Drosophila melanogaster lectin-30A IP20609p [Q6GV06]

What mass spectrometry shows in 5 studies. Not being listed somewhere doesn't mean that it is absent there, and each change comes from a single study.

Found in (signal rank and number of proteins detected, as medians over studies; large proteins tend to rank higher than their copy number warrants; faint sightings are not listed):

male accessory gland [no. 32 of 1500 (1 study)]
female reproductive tract [no. 100 of 1700 (1 study)]
whole body [no. 460 of 4300 (2 studies, 250 to 680)]
testis [no. 3700 of 5700 (1 study)]

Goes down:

P. entomophila infection (6 h) vs uninfected — dissected guts of adult male Drosophila melanogaster — 5.7x (n=5)
P. entomophila infection (16 h) vs uninfected — dissected guts of adult male Drosophila melanogaster — 5.6x (n=5)